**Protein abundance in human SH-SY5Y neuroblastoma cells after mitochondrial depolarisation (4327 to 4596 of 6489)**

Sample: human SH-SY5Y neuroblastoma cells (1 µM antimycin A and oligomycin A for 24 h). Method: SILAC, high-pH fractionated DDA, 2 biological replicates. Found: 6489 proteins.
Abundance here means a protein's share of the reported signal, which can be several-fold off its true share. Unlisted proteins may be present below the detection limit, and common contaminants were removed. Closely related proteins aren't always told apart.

| rank | symbol | description | abundance (ppm) | found in |
| --- | --- | --- | --- | --- |
| 4327 | PRPF40B | Pre-mRNA-processing factor 40 homolog B | 6.5 | 2/2 |
| 4328 | NDRG1 | Protein NDRG1 | 6.4 | 2/2 |
| 4329 | COQ6 | Ubiquinone biosynthesis monooxygenase COQ6, mitochondrial | 6.4 | 2/2 |
| 4330 | VTI1A | Vesicle transport through interaction with t-SNAREs homolog 1A | 6.4 | 2/2 |
| 4331 | TMED8 | Protein TMED8 | 6.4 | 2/2 |
| 4332 | EMC10 | ER membrane protein complex subunit 10 | 6.4 | 2/2 |
| 4333 | TXNRD2 | Thioredoxin reductase 2, mitochondrial | 6.4 | 2/2 |
| 4334 | TXNDC9 | Thioredoxin domain-containing protein 9 | 6.4 | 2/2 |
| 4335 | TXLNG | Gamma-taxilin | 6.4 | 2/2 |
| 4336 | SEC61A2 | Protein transport protein Sec61 subunit alpha isoform 2 | 6.4 | 2/2 |
| 4337 | GLE1 | mRNA export factor GLE1 | 6.4 | 2/2 |
| 4338 | VMA22 | Vacuolar ATPase assembly protein VMA22 | 6.4 | 2/2 |
| 4339 | SMCR8 | Guanine nucleotide exchange protein SMCR8 | 6.4 | 2/2 |
| 4340 | GLRX | Glutaredoxin-1 | 6.4 | 2/2 |
| 4341 | P2RX6 | P2X purinoceptor 6 | 6.4 | 2/2 |
| 4342 | TRMT61B | tRNA (adenine(58)-N(1))-methyltransferase, mitochondrial | 6.4 | 2/2 |
| 4343 | WDR41 | WD repeat-containing protein 41 | 6.4 | 2/2 |
| 4344 | SLC30A7 | Zinc transporter 7 | 6.4 | 2/2 |
| 4345 | GATA3 | Trans-acting T-cell-specific transcription factor GATA-3 | 6.4 | 2/2 |
| 4346 | IQGAP3 | Ras GTPase-activating-like protein IQGAP3 | 6.3 | 2/2 |
| 4347 | SH3BGRL2 | SH3 domain-binding glutamic acid-rich-like protein 2 | 6.3 | 2/2 |
| 4348 | RABGAP1L | Rab GTPase-activating protein 1-like | 6.3 | 2/2 |
| 4349 | CDKN1C | Cyclin-dependent kinase inhibitor 1C | 6.3 | 2/2 |
| 4350 | RPF1 | Ribosome production factor 1 | 6.3 | 2/2 |
| 4351 | CBX2 | Chromobox protein homolog 2 | 6.3 | 2/2 |
| 4352 | PPFIBP1 | Liprin-beta-1 | 6.3 | 2/2 |
| 4353 | TUBGCP6 | Gamma-tubulin complex component 6 | 6.3 | 2/2 |
| 4354 | MAU2 | MAU2 chromatid cohesion factor homolog | 6.3 | 2/2 |
| 4355 | ADA | Adenosine deaminase | 6.3 | 2/2 |
| 4356 | MTX3 | Metaxin-3 | 6.3 | 2/2 |
| 4357 | DHRS7B | Dehydrogenase/reductase SDR family member 7B | 6.3 | 2/2 |
| 4358 | UBE2E1 | Ubiquitin-conjugating enzyme E2 E1 | 6.3 | 2/2 |
| 4359 | ANKRD44 | Serine/threonine-protein phosphatase 6 regulatory ankyrin repeat subunit B | 6.3 | 2/2 |
| 4360 | CBFB | Core-binding factor subunit beta | 6.2 | 2/2 |
| 4361 | TMEM192 | Transmembrane protein 192 | 6.2 | 2/2 |
| 4362 | MRPS21 | Small ribosomal subunit protein bS21m | 6.2 | 2/2 |
| 4363 | TIMM8B | Mitochondrial import inner membrane translocase subunit Tim8 B | 6.2 | 2/2 |
| 4364 | NAA20 | N-alpha-acetyltransferase 20 | 6.2 | 2/2 |
| 4365 | MGST2 | Microsomal glutathione S-transferase 2 | 6.2 | 2/2 |
| 4366 | GOLGA3 | Golgin subfamily A member 3 | 6.2 | 2/2 |
| 4367 | ELAVL2 | ELAV-like protein 2 | 6.2 | 2/2 |
| 4368 | CREBBP | CREB-binding protein | 6.2 | 2/2 |
| 4369 | MPZL1 | Myelin protein zero-like protein 1 | 6.2 | 2/2 |
| 4370 | NAXD | ATP-dependent (S)-NAD(P)H-hydrate dehydratase | 6.2 | 2/2 |
| 4371 | ALG10B/ALG10 | Dol-P-Glc:Glc(2)Man(9)GlcNAc(2)-PP-Dol alpha-1,2-glucosyltransferase | 6.2 | 2/2 |
| 4372 | SYNJ1 | Synaptojanin-1 | 6.2 | 2/2 |
| 4373 | TRABD | TraB domain-containing protein | 6.2 | 2/2 |
| 4374 | EML3 | Echinoderm microtubule-associated protein-like 3 | 6.2 | 2/2 |
| 4375 | FLVCR1 | Choline/ethanolamine transporter FLVCR1 | 6.2 | 2/2 |
| 4376 | UQCC1 | Ubiquinol-cytochrome c reductase complex assembly factor 1 | 6.2 | 2/2 |
| 4377 | NF1 | Neurofibromin | 6.2 | 2/2 |
| 4378 | SH3BP1 | SH3 domain-binding protein 1 | 6.2 | 2/2 |
| 4379 | PAIP2 | Polyadenylate-binding protein-interacting protein 2 | 6.2 | 2/2 |
| 4380 | FBXW9 | F-box/WD repeat-containing protein 9 | 6.2 | 2/2 |
| 4381 | COX15 | Heme A synthase COX15 | 6.2 | 2/2 |
| 4382 | ASL | Argininosuccinate lyase | 6.2 | 2/2 |
| 4383 | DTD1 | D-aminoacyl-tRNA deacylase 1 | 6.1 | 2/2 |
| 4384 | EXT2 | Exostosin-2 | 6.1 | 1/2 |
| 4385 | COA6 | Cytochrome c oxidase assembly factor 6 homolog | 6.1 | 2/2 |
| 4386 | GATA4 | Transcription factor GATA-4 | 6.1 | 2/2 |
| 4387 | RIOX2 | Ribosomal oxygenase 2 | 6.1 | 2/2 |
| 4388 | XPO6 | Exportin-6 | 6.1 | 2/2 |
| 4389 | REXO4 | RNA exonuclease 4 | 6.1 | 2/2 |
| 4390 | CARMIL2 | Capping protein, Arp2/3 and myosin-I linker protein 2 | 6.1 | 2/2 |
| 4391 | EMC6 | ER membrane protein complex subunit 6 | 6.1 | 2/2 |
| 4392 | CDC26 | Anaphase-promoting complex subunit CDC26 | 6.1 | 2/2 |
| 4393 | CBLL1 | E3 ubiquitin-protein ligase Hakai | 6.1 | 2/2 |
| 4394 | KRAS | GTPase KRas | 6 | 2/2 |
| 4395 | WDR59 | GATOR2 complex protein WDR59 | 6 | 2/2 |
| 4396 | C5orf22 | UPF0489 protein C5orf22 | 6 | 2/2 |
| 4397 | LCMT2 | tRNA wybutosine-synthesizing protein 4 | 6 | 2/2 |
| 4398 | CPVL | Probable serine carboxypeptidase CPVL | 6 | 2/2 |
| 4399 | SRR | Serine racemase | 6 | 2/2 |
| 4400 | UBE2C | Ubiquitin-conjugating enzyme E2 C | 6 | 2/2 |
| 4401 | DERPC | Decreased expression in renal and prostate cancer protein | 6 | 2/2 |
| 4402 | NXT1 | NTF2-related export protein 1 | 6 | 2/2 |
| 4403 | FOXP1 | Forkhead box protein P1 | 6 | 2/2 |
| 4404 | NAA16 | N-alpha-acetyltransferase 16, NatA auxiliary subunit | 6 | 2/2 |
| 4405 | RBMS1 | RNA-binding motif, single-stranded-interacting protein 1 | 6 | 2/2 |
| 4406 | GHDC | GH3 domain-containing protein | 6 | 2/2 |
| 4407 | AP3M2 | AP-3 complex subunit mu-2 | 6 | 2/2 |
| 4408 | DXO | Decapping and exoribonuclease protein | 6 | 2/2 |
| 4409 | MORF4L1 | Mortality factor 4-like protein 1 | 6 | 2/2 |
| 4410 | EVL | Ena/VASP-like protein | 6 | 2/2 |
| 4411 | PRKCD | Protein kinase C delta type | 6 | 2/2 |
| 4412 | RRP36 | Ribosomal RNA processing protein 36 homolog | 6 | 2/2 |
| 4413 | YTHDF1 | YTH domain-containing family protein 1 | 5.9 | 2/2 |
| 4414 | ZMYND11 | Zinc finger MYND domain-containing protein 11 | 5.9 | 2/2 |
| 4415 | CD200 | OX-2 membrane glycoprotein | 5.9 | 2/2 |
| 4416 | INIP | SOSS complex subunit C | 5.9 | 2/2 |
| 4417 | YIPF5 | Protein YIPF5 | 5.9 | 2/2 |
| 4418 | ACBD7 | Acyl-CoA-binding domain-containing protein 7 | 5.9 | 2/2 |
| 4419 | HSD17B8 | (3R)-3-hydroxyacyl-CoA dehydrogenase | 5.9 | 2/2 |
| 4420 | RAB12 | Ras-related protein Rab-12 | 5.9 | 2/2 |
| 4421 | CTIF | CBP80/20-dependent translation initiation factor | 5.9 | 2/2 |
| 4422 | SP4 | Transcription factor Sp4 | 5.9 | 2/2 |
| 4423 | HACL1 | 2-hydroxyacyl-CoA lyase 1 | 5.9 | 2/2 |
| 4424 | TAF9B | Transcription initiation factor TFIID subunit 9B | 5.9 | 2/2 |
| 4425 | C19orf25 | UPF0449 protein C19orf25 | 5.9 | 2/2 |
| 4426 | ARPIN | Arpin | 5.9 | 2/2 |
| 4427 | RARS2 | Probable arginine--tRNA ligase, mitochondrial | 5.9 | 2/2 |
| 4428 | N4BP2 | NEDD4-binding protein 2 | 5.9 | 2/2 |
| 4429 | MRPS18C | Small ribosomal subunit protein bS18m | 5.9 | 2/2 |
| 4430 | TLE1 | Transducin-like enhancer protein 1 | 5.9 | 2/2 |
| 4431 | POLR1F | DNA-directed RNA polymerase I subunit RPA43 | 5.9 | 2/2 |
| 4432 | NSMCE1 | Non-structural maintenance of chromosomes element 1 homolog | 5.9 | 2/2 |
| 4433 | GTF2B | Transcription initiation factor IIB | 5.9 | 2/2 |
| 4434 | DIAPH2 | Protein diaphanous homolog 2 | 5.8 | 2/2 |
| 4435 | CCDC43 | Coiled-coil domain-containing protein 43 | 5.8 | 2/2 |
| 4436 | AGPAT3 | 1-acyl-sn-glycerol-3-phosphate acyltransferase gamma | 5.8 | 2/2 |
| 4437 | BICD2 | Protein bicaudal D homolog 2 | 5.8 | 2/2 |
| 4438 | FYTTD1 | UAP56-interacting factor | 5.8 | 2/2 |
| 4439 | ZNF219 | Zinc finger protein 219 | 5.8 | 2/2 |
| 4440 | POGK | Pogo transposable element with KRAB domain | 5.8 | 2/2 |
| 4441 | SEZ6L | Seizure 6-like protein | 5.8 | 2/2 |
| 4442 | ITSN1 | Intersectin-1 | 5.8 | 2/2 |
| 4443 | TRAPPC10 | Trafficking protein particle complex subunit 10 | 5.8 | 2/2 |
| 4444 | WASF3 | Actin-binding protein WASF3 | 5.8 | 2/2 |
| 4445 | GTF2H4 | General transcription factor IIH subunit 4 | 5.7 | 2/2 |
| 4446 | BCL2 | Apoptosis regulator Bcl-2 | 5.7 | 2/2 |
| 4447 | DERL2 | Derlin-2 | 5.7 | 2/2 |
| 4448 | DENND4C | DENN domain-containing protein 4C | 5.7 | 2/2 |
| 4449 | TONSL | Tonsoku-like protein | 5.7 | 2/2 |
| 4450 | MAP4K4 |  | 5.7 | 2/2 |
| 4451 | GPN3 | GPN-loop GTPase 3 | 5.7 | 2/2 |
| 4452 | TRAPPC6B | Trafficking protein particle complex subunit 6B | 5.7 | 2/2 |
| 4453 | UBR2 | E3 ubiquitin-protein ligase UBR2 | 5.6 | 2/2 |
| 4454 | VPS37C | Vacuolar protein sorting-associated protein 37C | 5.6 | 2/2 |
| 4455 | ATG2B | Autophagy-related protein 2 homolog B | 5.6 | 2/2 |
| 4456 | PHF21A | PHD finger protein 21A | 5.6 | 2/2 |
| 4457 | SPRYD7 | SPRY domain-containing protein 7 | 5.6 | 2/2 |
| 4458 | TEAD1/TEAD3/TEAD4/… | Transcriptional enhancer factor TEF-1 | 5.6 | 2/2 |
| 4459 | PEG10 | Retrotransposon-derived protein PEG10 | 5.6 | 2/2 |
| 4460 | SELENOF | Selenoprotein F | 5.6 | 2/2 |
| 4461 | POLR2F | DNA-directed RNA polymerases I, II, and III subunit RPABC2 | 5.6 | 2/2 |
| 4462 | LYSMD1 | LysM and putative peptidoglycan-binding domain-containing protein 1 | 5.6 | 2/2 |
| 4463 | KCNAB2 | Voltage-gated potassium channel subunit beta-2 | 5.6 | 2/2 |
| 4464 | DKK1 | Dickkopf-related protein 1 | 5.6 | 2/2 |
| 4465 | ZNF536 | Zinc finger protein 536 | 5.6 | 2/2 |
| 4466 | SCAI | Protein SCAI | 5.6 | 2/2 |
| 4467 | AHCYL2 | Adenosylhomocysteinase 3 | 5.6 | 2/2 |
| 4468 | RPP38 | Ribonuclease P protein subunit p38 | 5.6 | 2/2 |
| 4469 | NPTN | Neuroplastin | 5.6 | 2/2 |
| 4470 | SIRT2 | NAD-dependent protein deacetylase sirtuin-2 | 5.6 | 2/2 |
| 4471 | CYP20A1 | Cytochrome P450 20A1 | 5.5 | 2/2 |
| 4472 | RMND5A | E3 ubiquitin-protein transferase RMND5A | 5.5 | 2/2 |
| 4473 | DGUOK | Deoxyguanosine kinase, mitochondrial | 5.5 | 2/2 |
| 4474 | ARFGAP3 | ADP-ribosylation factor GTPase-activating protein 3 | 5.5 | 2/2 |
| 4475 | KCNH2 | Voltage-gated inwardly rectifying potassium channel KCNH2 | 5.5 | 2/2 |
| 4476 | APBB1 | Amyloid beta precursor protein binding family B member 1 | 5.5 | 2/2 |
| 4477 | CTDP1 | RNA polymerase II subunit A C-terminal domain phosphatase | 5.5 | 2/2 |
| 4478 | TMEM70 | Transmembrane protein 70, mitochondrial | 5.5 | 2/2 |
| 4479 | COX17 | Cytochrome c oxidase copper chaperone | 5.5 | 2/2 |
| 4480 | ATAD3B | ATPase family AAA domain-containing protein 3B | 5.5 | 2/2 |
| 4481 | FAM234A | Protein FAM234A | 5.5 | 2/2 |
| 4482 | THAP12 | 52 kDa repressor of the inhibitor of the protein kinase | 5.5 | 2/2 |
| 4483 | TRPT1 | tRNA 2'-phosphotransferase 1 | 5.5 | 2/2 |
| 4484 | ECHDC1 | Ethylmalonyl-CoA decarboxylase | 5.5 | 2/2 |
| 4485 | ANKMY2 | Ankyrin repeat and MYND domain-containing protein 2 | 5.4 | 2/2 |
| 4486 | PDLIM3 | PDZ and LIM domain protein 3 | 5.4 | 2/2 |
| 4487 | RAB11FIP1 | Rab11 family-interacting protein 1 | 5.4 | 2/2 |
| 4488 | MECR | Enoyl-[acyl-carrier-protein] reductase, mitochondrial | 5.4 | 2/2 |
| 4489 | ARL10 | ADP-ribosylation factor-like protein 10 | 5.4 | 2/2 |
| 4490 | UTP23 | rRNA-processing protein UTP23 homolog | 5.4 | 2/2 |
| 4491 | AAMDC | Mth938 domain-containing protein | 5.4 | 2/2 |
| 4492 | TRIM3 | Tripartite motif-containing protein 3 | 5.4 | 2/2 |
| 4493 | EFNB3 | Ephrin-B3 | 5.4 | 2/2 |
| 4494 | PRPF18 | Pre-mRNA-splicing factor 18 | 5.4 | 2/2 |
| 4495 | GCLM | Glutamate--cysteine ligase regulatory subunit | 5.4 | 2/2 |
| 4496 | CHRAC1 | Chromatin accessibility complex protein 1 | 5.4 | 2/2 |
| 4497 | TFB2M | Dimethyladenosine transferase 2, mitochondrial | 5.4 | 2/2 |
| 4498 | TOM1L2 | TOM1-like protein 2 | 5.4 | 2/2 |
| 4499 | TEX2 | Testis-expressed protein 2 | 5.4 | 2/2 |
| 4500 | TMEM245 | Transmembrane protein 245 | 5.4 | 2/2 |
| 4501 | TGFB1I1 | Transforming growth factor beta-1-induced transcript 1 protein | 5.4 | 2/2 |
| 4502 | RBM45 | RNA-binding protein 45 | 5.3 | 2/2 |
| 4503 | RAB9A | Ras-related protein Rab-9A | 5.3 | 2/2 |
| 4504 | HAUS1 | HAUS augmin-like complex subunit 1 | 5.3 | 2/2 |
| 4505 | ANKLE2 | Ankyrin repeat and LEM domain-containing protein 2 | 5.3 | 2/2 |
| 4506 | TSPO | Translocator protein | 5.3 | 2/2 |
| 4507 | WNK2 | Serine/threonine-protein kinase WNK2 | 5.3 | 2/2 |
| 4508 | RNF7 | RING-box protein 2 | 5.3 | 2/2 |
| 4509 | PDXDC1 | Pyridoxal-dependent decarboxylase domain-containing protein 1 | 5.3 | 2/2 |
| 4510 | B2M | Beta-2-microglobulin | 5.3 | 2/2 |
| 4511 | TLE5 | TLE family member 5 | 5.3 | 2/2 |
| 4512 | UHRF2 | E3 ubiquitin-protein ligase UHRF2 | 5.3 | 2/2 |
| 4513 | GPAA1 | GPI-anchor transamidase component GPAA1 | 5.3 | 2/2 |
| 4514 | WASHC2A | WASH complex subunit 2A | 5.3 | 2/2 |
| 4515 | MRPL35 | Large ribosomal subunit protein bL35m | 5.3 | 2/2 |
| 4516 | SUDS3 | Sin3 histone deacetylase corepressor complex component SDS3 | 5.3 | 2/2 |
| 4517 | DHRS4 | Dehydrogenase/reductase SDR family member 4 | 5.3 | 2/2 |
| 4518 | CHML | Rab proteins geranylgeranyltransferase component A 2 | 5.3 | 2/2 |
| 4519 | PPFIA3 | Liprin-alpha-3 | 5.3 | 2/2 |
| 4520 | RASA4/RASA4B | Ras GTPase-activating protein 4 | 5.2 | 2/2 |
| 4521 | COMMD5 | COMM domain-containing protein 5 | 5.2 | 2/2 |
| 4522 | KIN | DNA/RNA-binding protein KIN17 | 5.2 | 2/2 |
| 4523 | MAGEA10/MAGEA4 | Melanoma-associated antigen 10 | 5.2 | 2/2 |
| 4524 | IPO13 | Importin-13 | 5.2 | 2/2 |
| 4525 | TBC1D23 | TBC1 domain family member 23 | 5.2 | 2/2 |
| 4526 | TUBGCP4 | Gamma-tubulin complex component 4 | 5.2 | 2/2 |
| 4527 | PAXIP1 | PAX-interacting protein 1 | 5.2 | 2/2 |
| 4528 | PACSIN3 | Protein kinase C and casein kinase substrate in neurons protein 3 | 5.2 | 2/2 |
| 4529 | SPINDOC | Spindlin interactor and repressor of chromatin-binding protein | 5.2 | 2/2 |
| 4530 | FAM76B | Protein FAM76B | 5.2 | 2/2 |
| 4531 | FUT11 | GDP-fucose protein O-fucosyltransferase 4 | 5.1 | 2/2 |
| 4532 | NHERF2 | Na(+)/H(+) exchange regulatory cofactor NHE-RF2 | 5.1 | 2/2 |
| 4533 | CAMKK2 | Calcium/calmodulin-dependent protein kinase kinase 2 | 5.1 | 2/2 |
| 4534 | GINS4 | DNA replication complex GINS protein SLD5 | 5.1 | 2/2 |
| 4535 | ABL2 | Tyrosine-protein kinase ABL2 | 5.1 | 2/2 |
| 4536 | NUDT11 | Diphosphoinositol polyphosphate phosphohydrolase 3-beta | 5.1 | 2/2 |
| 4537 | STX17 | Syntaxin-17 | 5.1 | 2/2 |
| 4538 | COMMD3 | COMM domain-containing protein 3 | 5.1 | 2/2 |
| 4539 | TDP2 | Tyrosyl-DNA phosphodiesterase 2 | 5.1 | 2/2 |
| 4540 | FGD1 | FYVE, RhoGEF and PH domain-containing protein 1 | 5.1 | 2/2 |
| 4541 | ZKSCAN8 | Zinc finger protein with KRAB and SCAN domains 8 | 5.1 | 2/2 |
| 4542 | GPATCH8 | G patch domain-containing protein 8 | 5.1 | 2/2 |
| 4543 | LMO7 | LIM domain only protein 7 | 5.1 | 2/2 |
| 4544 | IL17RD | Interleukin-17 receptor D | 5.1 | 2/2 |
| 4545 | CDC42EP3 | Cdc42 effector protein 3 | 5.1 | 2/2 |
| 4546 | TGS1 | Trimethylguanosine synthase | 5.1 | 2/2 |
| 4547 | CEND1 | Cell cycle exit and neuronal differentiation protein 1 | 5.1 | 2/2 |
| 4548 | DENND10P1/DENND10 | Putative DENN domain-containing protein 10 B | 5.1 | 2/2 |
| 4549 | MICAL3 | [F-actin]-monooxygenase MICAL3 | 5 | 2/2 |
| 4550 | PSEN1 | Presenilin-1 | 5 | 2/2 |
| 4551 | PXDN | Peroxidasin homolog | 5 | 2/2 |
| 4552 | CCDC167 | Coiled-coil domain-containing protein 167 | 5 | 2/2 |
| 4553 | SMG8 | Nonsense-mediated mRNA decay factor SMG8 | 5 | 2/2 |
| 4554 | ITGA9 | Integrin alpha-9 | 5 | 2/2 |
| 4555 | RPP25 | Ribonuclease P protein subunit p25 | 5 | 2/2 |
| 4556 | ENGASE | Cytosolic endo-beta-N-acetylglucosaminidase | 5 | 2/2 |
| 4557 | HIGD2A | HIG1 domain family member 2A, mitochondrial | 5 | 2/2 |
| 4558 | ABCD1 | ATP-binding cassette sub-family D member 1 | 5 | 2/2 |
| 4559 | GGCX | Vitamin K-dependent gamma-carboxylase | 5 | 2/2 |
| 4560 | GBA2 | Non-lysosomal glucosylceramidase | 5 | 2/2 |
| 4561 | DNAJC5 | DnaJ homolog subfamily C member 5 | 5 | 2/2 |
| 4562 | RRAS | Ras-related protein R-Ras | 5 | 2/2 |
| 4563 | MIEN1 | Migration and invasion enhancer 1 | 5 | 2/2 |
| 4564 | WDR54 | WD repeat-containing protein 54 | 5 | 2/2 |
| 4565 | NDUFB3 | NADH dehydrogenase [ubiquinone] 1 beta subcomplex subunit 3 | 5 | 2/2 |
| 4566 | MT-CO1 | Cytochrome c oxidase subunit 1 | 4.9 | 2/2 |
| 4567 | RAB33A | Ras-related protein Rab-33A | 4.9 | 2/2 |
| 4568 | ATF2 | Cyclic AMP-dependent transcription factor ATF-2 | 4.9 | 2/2 |
| 4569 | C11orf96 | Uncharacterized protein C11orf96 | 4.9 | 2/2 |
| 4570 | NOMO1 | BOS complex subunit NOMO1 | 4.9 | 2/2 |
| 4571 | ENO3 | Beta-enolase | 4.9 | 2/2 |
| 4572 | HMCES | Abasic site processing protein HMCES | 4.9 | 2/2 |
| 4573 | TMEM87A | Transmembrane protein 87A | 4.9 | 2/2 |
| 4574 | TRAM1 | Translocating chain-associated membrane protein 1 | 4.9 | 2/2 |
| 4575 | DDA1 | DET1- and DDB1-associated protein 1 | 4.9 | 2/2 |
| 4576 | SYF2 | Pre-mRNA-splicing factor SYF2 | 4.9 | 2/2 |
| 4577 | ERBIN | Erbin | 4.9 | 2/2 |
| 4578 | GTF2A1 | Transcription initiation factor IIA subunit 1 | 4.9 | 2/2 |
| 4579 | YEATS4 | YEATS domain-containing protein 4 | 4.9 | 2/2 |
| 4580 | TRIM27 | Zinc finger protein RFP | 4.9 | 2/2 |
| 4581 | RETREG2 | Reticulophagy regulator 2 | 4.9 | 2/2 |
| 4582 | WDR20 | WD repeat-containing protein 20 | 4.9 | 2/2 |
| 4583 | CDK2AP1 | Cyclin-dependent kinase 2-associated protein 1 | 4.9 | 2/2 |
| 4584 | CACNG4 | Voltage-dependent calcium channel gamma-4 subunit | 4.9 | 2/2 |
| 4585 | NPDC1 | Neural proliferation differentiation and control protein 1 | 4.9 | 2/2 |
| 4586 | CCDC127 | Coiled-coil domain-containing protein 127 | 4.9 | 2/2 |
| 4587 | NR2C2AP | Nuclear receptor 2C2-associated protein | 4.9 | 2/2 |
| 4588 | CAPN7 | Calpain-7 | 4.8 | 2/2 |
| 4589 | DDX19B | ATP-dependent RNA helicase DDX19B | 4.8 | 2/2 |
| 4590 | RANBP10 | Ran-binding protein 10 | 4.8 | 2/2 |
| 4591 | PIK3CA | Phosphatidylinositol 4,5-bisphosphate 3-kinase catalytic subunit alpha isoform | 4.8 | 2/2 |
| 4592 | NR2F6 | Nuclear receptor subfamily 2 group F member 6 | 4.8 | 2/2 |
| 4593 | PDF | Peptide deformylase, mitochondrial | 4.8 | 2/2 |
| 4594 | CHST14 | Carbohydrate sulfotransferase 14 | 4.8 | 1/2 |
| 4595 | KCTD7 | BTB/POZ domain-containing protein KCTD7 | 4.8 | 2/2 |
| 4596 | RGL2 | Ral guanine nucleotide dissociation stimulator-like 2 | 4.8 | 2/2 |